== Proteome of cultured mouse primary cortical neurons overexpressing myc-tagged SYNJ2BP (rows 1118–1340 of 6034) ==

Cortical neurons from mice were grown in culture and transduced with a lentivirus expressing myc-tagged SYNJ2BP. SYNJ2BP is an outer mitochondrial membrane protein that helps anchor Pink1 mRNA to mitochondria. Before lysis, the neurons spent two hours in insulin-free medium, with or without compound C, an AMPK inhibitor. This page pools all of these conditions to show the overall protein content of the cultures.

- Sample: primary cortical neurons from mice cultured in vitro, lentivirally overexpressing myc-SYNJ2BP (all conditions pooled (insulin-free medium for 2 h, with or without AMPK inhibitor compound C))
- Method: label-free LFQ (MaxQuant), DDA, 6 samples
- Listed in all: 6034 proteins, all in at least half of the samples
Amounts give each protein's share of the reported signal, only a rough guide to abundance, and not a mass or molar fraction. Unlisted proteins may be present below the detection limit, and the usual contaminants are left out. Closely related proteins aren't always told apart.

1118. Phgdh (D-3-phosphoglycerate dehydrogenase)	190 ppm
1119. Gria2 (Glutamate receptor 2)	190 ppm
1120. Sar1a (Small COPII coat GTPase SAR1A)	190 ppm
1121. Ube2m (NEDD8-conjugating enzyme Ubc12)	190 ppm
1122. Timm9 (Mitochondrial import inner membrane translocase subunit Tim9)	190 ppm
1123. Pfdn1 (Prefoldin subunit 1)	190 ppm
1124. Tmem33 (Transmembrane protein 33)	190 ppm
1125. Tmem11 (Transmembrane protein 11, mitochondrial)	190 ppm
1126. Napg (Gamma-soluble NSF attachment protein)	190 ppm
1127. Ppp2r5e (Serine/threonine-protein phosphatase 2A 56 kDa regulatory subunit epsilon isoform)	190 ppm
1128. Rars1 (Arginine--tRNA ligase, cytoplasmic)	190 ppm
1129. Znf326 (DBIRD complex subunit ZNF326)	190 ppm
1130. Coa3 (Cytochrome c oxidase assembly factor 3 homolog, mitochondrial)	190 ppm
1131. Strbp (Spermatid perinuclear RNA-binding protein)	190 ppm
1132. Eif2s2 (Eukaryotic translation initiation factor 2 subunit 2)	180 ppm
1133. Stt3b (Dolichyl-diphosphooligosaccharide--protein glycosyltransferase subunit STT3B)	180 ppm
1134. Cep170 (Centrosomal protein of 170 kDa)	180 ppm
1135. Sec61a1 (Protein transport protein Sec61 subunit alpha isoform 1)	180 ppm
1136. Copb1 (Coatomer subunit beta)	180 ppm
1137. Cplx2 (Complexin-2)	180 ppm
1138. Gaa (Lysosomal alpha-glucosidase)	180 ppm
1139. Arglu1 (Arginine and glutamate-rich protein 1)	180 ppm
1140. Arl6ip1 (ADP-ribosylation factor-like protein 6-interacting protein 1)	180 ppm
1141. Nup205 (Nucleoporin 205)	180 ppm
1142. Ppp2r2a (Serine/threonine-protein phosphatase 2A 55 kDa regulatory subunit B alpha isoform)	180 ppm
1143. Ncam2 (Neural cell adhesion molecule 2)	180 ppm
1144. Pld3 (5'-3' exonuclease PLD3)	180 ppm
1145. Bax (Apoptosis regulator BAX)	180 ppm
1146. Eif3c (Eukaryotic translation initiation factor 3 subunit C)	180 ppm
1147. Smap (Small acidic protein)	180 ppm
1148. Capza1 (F-actin-capping protein subunit alpha-1)	180 ppm
1149. Wasf1 (Actin-binding protein WASF1)	180 ppm
1150. Epb41l3 (Band 4.1-like protein 3)	180 ppm
1151. Kcnma1 (Calcium-activated potassium channel subunit alpha-1)	180 ppm
1152. App (Amyloid-beta precursor protein)	180 ppm
1153. Cyrib (CYFIP-related Rac1 interactor B)	180 ppm
1154. Golga2 (Golgin subfamily A member 2)	180 ppm
1155. Nutf2 (Nuclear transport factor 2)	180 ppm
1156. Paics (Bifunctional phosphoribosylaminoimidazole carboxylase/phosphoribosylaminoimidazole succinocarboxamide synthetase)	180 ppm
1157. Nsg1 (Neuronal vesicle trafficking-associated protein 1)	180 ppm
1158. Dbnl (Drebrin-like protein)	180 ppm
1159. Magoh/Magohb (Protein mago nashi homolog)	180 ppm
1160. Eif3d (Eukaryotic translation initiation factor 3 subunit D)	180 ppm
1161. Ythdf3 (YTH domain-containing family protein 3)	180 ppm
1162. Eif3g (Eukaryotic translation initiation factor 3 subunit G)	180 ppm
1163. Nudc (Nuclear migration protein nudC)	180 ppm
1164. Lars1 (Leucine--tRNA ligase, cytoplasmic)	180 ppm
1165. Map9 (Microtubule-associated protein 9)	180 ppm
1166. Itpa (Inosine triphosphate pyrophosphatase)	180 ppm
1167. Txnl1 (Thioredoxin-like protein 1)	180 ppm
1168. Sf3b3 (Splicing factor 3B subunit 3)	180 ppm
1169. Ptbp1 (Polypyrimidine tract-binding protein 1)	180 ppm
1170. Tnpo2 (Transportin-2)	180 ppm
1171. Galnt2 (Polypeptide N-acetylgalactosaminyltransferase 2)	180 ppm
1172. Cops3 (COP9 signalosome complex subunit 3)	180 ppm
1173. Uqcrh (Cytochrome b-c1 complex subunit 6, mitochondrial)	180 ppm
1174. Qdpr (Dihydropteridine reductase)	180 ppm
1175. Isoc1 (Isochorismatase domain-containing protein 1)	180 ppm
1176. Ppp1r9b (Neurabin-2)	180 ppm
1177. Psat1 (Phosphoserine aminotransferase)	170 ppm
1178. Tpm1 (Tropomyosin 1, alpha)	170 ppm
1179. Aifm1 (Apoptosis-inducing factor 1, mitochondrial)	170 ppm
1180. Lsm4 (U6 snRNA-associated Sm-like protein LSm4)	170 ppm
1181. Chd2 (Chromodomain-helicase-DNA-binding protein 2)	170 ppm
1182. Afap1 (Actin filament-associated protein 1)	170 ppm
1183. Nomo1 (BOS complex subunit NOMO1)	170 ppm
1184. Ndufv2 (NADH dehydrogenase [ubiquinone] flavoprotein 2, mitochondrial)	170 ppm
1185. Glyr1 (Cytokine-like nuclear factor N-PAC)	170 ppm
1186. Ncdn (Neurochondrin)	170 ppm
1187. Tm9sf3 (Transmembrane 9 superfamily member 3)	170 ppm
1188. Eif3l (Eukaryotic translation initiation factor 3 subunit L)	170 ppm
1189. Prdx6 (Peroxiredoxin-6)	170 ppm
1190. Eif3f (Eukaryotic translation initiation factor 3 subunit F)	170 ppm
1191. Pfdn4 (Prefoldin subunit 4)	170 ppm
1192. Tsc22d1 (TSC22 domain family protein 1)	170 ppm
1193. Pikfyve (1-phosphatidylinositol 3-phosphate 5-kinase)	170 ppm, seen in 4 of 6
1194. Aimp1 (Aminoacyl tRNA synthase complex-interacting multifunctional protein 1)	170 ppm
1195. Chl1 (Neural cell adhesion molecule L1-like protein)	170 ppm
1196. Sacm1l (Phosphatidylinositol-3-phosphatase SAC1)	170 ppm
1197. Camk2a (Calcium/calmodulin-dependent protein kinase type II subunit alpha)	170 ppm
1198. Ogdhl (2-oxoglutarate dehydrogenase-like, mitochondrial)	170 ppm
1199. Api5 (Apoptosis inhibitor 5)	170 ppm
1200. Ndufb8 (NADH dehydrogenase [ubiquinone] 1 beta subcomplex subunit 8, mitochondrial)	170 ppm
1201. Ndufb7 (NADH dehydrogenase [ubiquinone] 1 beta subcomplex subunit 7)	170 ppm
1202. Kctd12 (BTB/POZ domain-containing protein KCTD12)	170 ppm
1203. Spcs1 (Signal peptidase complex subunit 1)	170 ppm
1204. Pgd (6-phosphogluconate dehydrogenase, decarboxylating)	170 ppm
1205. Ehd1 (EH domain-containing protein 1)	170 ppm
1206. Zc3h7b (Zinc finger CCCH type containing 7B)	170 ppm
1207. Atp6v1c1 (V-type proton ATPase subunit C 1)	170 ppm
1208. Tmem43 (Transmembrane protein 43)	170 ppm
1209. Ddx1 (ATP-dependent RNA helicase DDX1)	170 ppm
1210. Acadl (Long-chain specific acyl-CoA dehydrogenase, mitochondrial)	170 ppm
1211. Actc1/Acta1 (Actin, alpha cardiac muscle 1)	170 ppm
1212. Lmnb2 (Lamin-B2)	170 ppm
1213. Ogfr (Opioid growth factor receptor)	170 ppm
1214. Gng3 (Guanine nucleotide-binding protein G(I)/G(S)/G(O) subunit gamma-3)	170 ppm
1215. Sf3b6 (Splicing factor 3B subunit 6)	170 ppm
1216. Cacna2d1 (Voltage-dependent calcium channel subunit alpha-2/delta-1)	170 ppm
1217. Ap3s1 (AP-3 complex subunit sigma-1)	170 ppm
1218. Pcyox1 (Prenylcysteine oxidase 1)	170 ppm
1219. Mrpl39 (Large ribosomal subunit protein mL39)	170 ppm
1220. Rpl37a (Large ribosomal subunit protein eL43)	170 ppm
1221. Fxr1 (RNA-binding protein FXR1)	170 ppm
1222. Cse1l (Exportin-2)	170 ppm
1223. Cdk5 (Cyclin-dependent kinase 5)	170 ppm
1224. Eci1 (Enoyl-CoA delta isomerase 1, mitochondrial)	170 ppm
1225. Ap1g1 (AP-1 complex subunit gamma-1)	170 ppm
1226. Ckmt1 (Creatine kinase U-type, mitochondrial)	170 ppm
1227. Tspan3 (Tetraspanin-3)	170 ppm
1228. Glo1 (Lactoylglutathione lyase)	170 ppm
1229. Gpd1l (Glycerol-3-phosphate dehydrogenase 1-like protein)	170 ppm
1230. Sh3glb1 (Endophilin-B1)	170 ppm
1231. Pgap1 (GPI inositol-deacylase)	170 ppm
1232. Tmx1 (Thioredoxin-related transmembrane protein 1)	170 ppm
1233. Gpc2 (Glypican-2)	170 ppm
1234. Hectd4 (HECT domain E3 ubiquitin protein ligase 4)	170 ppm
1235. Gabarapl2 (Gamma-aminobutyric acid receptor-associated protein-like 2)	170 ppm
1236. Ube2i (SUMO-conjugating enzyme UBC9)	170 ppm
1237. Syngr1 (Synaptogyrin-1)	170 ppm
1238. Sec23a (Protein transport protein Sec23A)	170 ppm
1239. Tusc3 (Dolichyl-diphosphooligosaccharide--protein glycosyltransferase subunit TUSC3)	170 ppm
1240. Eif3i (Eukaryotic translation initiation factor 3 subunit I)	170 ppm
1241. Ncstn (Nicastrin)	170 ppm
1242. Glul (Glutamine synthetase)	170 ppm
1243. Shtn1 (Shootin-1)	170 ppm
1244. Septin9 (Septin-9)	170 ppm
1245. Lonp2 (Lon protease homolog 2, peroxisomal)	170 ppm
1246. Lsm3 (U6 snRNA-associated Sm-like protein LSm3)	170 ppm
1247. Prmt1 (Protein arginine N-methyltransferase 1)	170 ppm
1248. Cadm2 (Cell adhesion molecule 2)	170 ppm
1249. Copb2 (Coatomer subunit beta')	160 ppm
1250. Mff (Mitochondrial fission factor)	160 ppm
1251. Ppfia2 (Liprin-alpha-2)	160 ppm
1252. Ddx21 (Nucleolar RNA helicase 2)	160 ppm
1253. Xylt1 (Xylosyltransferase 1)	160 ppm
1254. Thop1 (Thimet oligopeptidase)	160 ppm
1255. Lamtor1 (Ragulator complex protein LAMTOR1)	160 ppm
1256. Rbm25 (RNA-binding protein 25)	160 ppm
1257. Eif3k (Eukaryotic translation initiation factor 3 subunit K)	160 ppm
1258. Rer1 (Protein RER1)	160 ppm
1259. Tenm2 (Teneurin-2)	160 ppm
1260. Eif3j1/Eif3j2 (Eukaryotic translation initiation factor 3 subunit J-A)	160 ppm
1261. Esd (S-formylglutathione hydrolase)	160 ppm
1262. Eif4g2 (Eukaryotic translation initiation factor 4 gamma 2)	160 ppm
1263. Ndufa2 (NADH dehydrogenase [ubiquinone] 1 alpha subcomplex subunit 2)	160 ppm
1264. Eif3b (Eukaryotic translation initiation factor 3 subunit B)	160 ppm
1265. Cadps (Calcium-dependent secretion activator 1)	160 ppm
1266. Tmx2 (Thioredoxin-related transmembrane protein 2)	160 ppm
1267. Map2k2 (Dual specificity mitogen-activated protein kinase kinase 2)	160 ppm
1268. Klc2 (Kinesin light chain 2)	160 ppm
1269. Picalm (Phosphatidylinositol-binding clathrin assembly protein)	160 ppm
1270. Usp14 (Ubiquitin carboxyl-terminal hydrolase 14)	160 ppm
1271. Micos10 (MICOS complex subunit Mic10)	160 ppm
1272. Mrm1 (rRNA methyltransferase 1, mitochondrial)	160 ppm
1273. Atl1 (Atlastin-1)	160 ppm
1274. Ier3ip1 (Immediate early response 3-interacting protein 1)	160 ppm
1275. Zc2hc1a (Zinc finger C2HC domain-containing protein 1A)	160 ppm
1276. Tfg (TFG protein)	160 ppm
1277. Pdcd5 (Programmed cell death protein 5)	160 ppm
1278. Ppp1cc (Serine/threonine-protein phosphatase PP1-gamma catalytic subunit)	160 ppm
1279. Rap1a (Ras-related protein Rap-1A)	160 ppm
1280. Prune1 (Exopolyphosphatase PRUNE1)	160 ppm
1281. Mpc1 (Mitochondrial pyruvate carrier 1)	160 ppm
1282. Ckap5 (Cytoskeleton-associated protein 5)	160 ppm
1283. Hm13 (Signal peptide peptidase)	160 ppm
1284. Smap1 (Stromal membrane-associated protein 1)	160 ppm
1285. Ntrk2 (BDNF/NT-3 growth factors receptor)	160 ppm
1286. Celf1 (CUGBP Elav-like family member 1)	160 ppm
1287. Arhgef7 (Rho guanine nucleotide exchange factor 7)	160 ppm
1288. Bcl2l13 (Bcl-2-like protein 13)	160 ppm
1289. Sccpdh (Saccharopine dehydrogenase-like oxidoreductase)	160 ppm
1290. Ahcy (Adenosylhomocysteinase)	160 ppm
1291. Camk2d (Calcium/calmodulin-dependent protein kinase type II subunit delta)	160 ppm
1292. Usp33 (Ubiquitin carboxyl-terminal hydrolase 33)	160 ppm
1293. Txn2 (Thioredoxin, mitochondrial)	160 ppm
1294. Cnn3 (Calponin-3)	160 ppm
1295. Pak1 (Serine/threonine-protein kinase PAK 1)	160 ppm
1296. Ssbp1 (Single-stranded DNA-binding protein, mitochondrial)	160 ppm
1297. Clip2 (CAP-Gly domain-containing linker protein 2)	160 ppm
1298. Prpsap2 (Phosphoribosyl pyrophosphate synthase-associated protein 2)	160 ppm
1299. Prkaca (cAMP-dependent protein kinase catalytic subunit alpha)	160 ppm
1300. Syn2 (Synapsin-2)	160 ppm
1301. Ppif (Peptidyl-prolyl cis-trans isomerase F, mitochondrial)	160 ppm
1302. Brox (BRO1 domain-containing protein BROX)	160 ppm
1303. Tm9sf2 (Transmembrane 9 superfamily member 2)	160 ppm
1304. Cops4 (COP9 signalosome complex subunit 4)	160 ppm
1305. Tmem65 (Transmembrane protein 65)	160 ppm
1306. Atp6v1g2 (V-type proton ATPase subunit G 2)	160 ppm
1307. Acsl3 (Fatty acid CoA ligase Acsl3)	160 ppm
1308. Cul3 (Cullin-3)	150 ppm
1309. Rbx1 (E3 ubiquitin-protein ligase RBX1)	150 ppm
1310. Gba1 (Lysosomal acid glucosylceramidase)	150 ppm
1311. Vars1 (Valine--tRNA ligase)	150 ppm
1312. Aldh1b1 (Aldehyde dehydrogenase X, mitochondrial)	150 ppm
1313. Rap2b (Ras-related protein Rap-2b)	150 ppm
1314. Sf3a3 (Splicing factor 3A subunit 3)	150 ppm
1315. Agap3 (Arf-GAP with GTPase, ANK repeat and PH domain-containing protein 3)	150 ppm
1316. Hnrnpul1 (Heterogeneous nuclear ribonucleoprotein U-like protein 1)	150 ppm
1317. Srrm1 (Serine/arginine repetitive matrix protein 1)	150 ppm
1318. Aldh6a1 (Methylmalonate-semialdehyde/malonate-semialdehyde dehydrogenase [acylating], mitochondrial)	150 ppm
1319. Rbfox2 (RNA binding protein fox-1 homolog 2)	150 ppm
1320. Bcap31 (B-cell receptor-associated protein 31)	150 ppm
1321. Chmp4b (Charged multivesicular body protein 4b)	150 ppm
1322. Mapre3 (Microtubule-associated protein RP/EB family member 3)	150 ppm
1323. Atad3a (ATPase family AAA domain-containing protein 3A)	150 ppm
1324. Eif1ax (Eukaryotic translation initiation factor 1A, X-chromosomal)	150 ppm
1325. Amt (Aminomethyltransferase, mitochondrial)	150 ppm
1326. Copz1 (Coatomer subunit zeta-1)	150 ppm
1327. Lman2 (Vesicular integral-membrane protein VIP36)	150 ppm
1328. Nfu1 (NFU1 iron-sulfur cluster scaffold homolog, mitochondrial)	150 ppm
1329. Thy1 (Thy-1 membrane glycoprotein)	150 ppm
1330. Cndp2 (Cytosolic non-specific dipeptidase)	150 ppm
1331. Grb2 (Growth factor receptor-bound protein 2)	150 ppm
1332. Tspan6 (Tetraspanin-6)	150 ppm
1333. Pip4k2b (Phosphatidylinositol 5-phosphate 4-kinase type-2 beta)	150 ppm
1334. Cask (Peripheral plasma membrane protein CASK)	150 ppm
1335. Pcmt1 (Protein-L-isoaspartate(D-aspartate) O-methyltransferase)	150 ppm
1336. Erc1 (ELKS/Rab6-interacting/CAST family member 1)	150 ppm
1337. Smarca4 (SWI/SNF-related matrix-associated actin-dependent regulator of chromatin subfamily A member 4)	150 ppm
1338. Mtcl3 (Microtubule cross-linking factor 3)	150 ppm
1339. Nedd4 (E3 ubiquitin-protein ligase NEDD4)	150 ppm
1340. Acot9/Acot10 (Acyl-coenzyme A thioesterase 9, mitochondrial)	150 ppm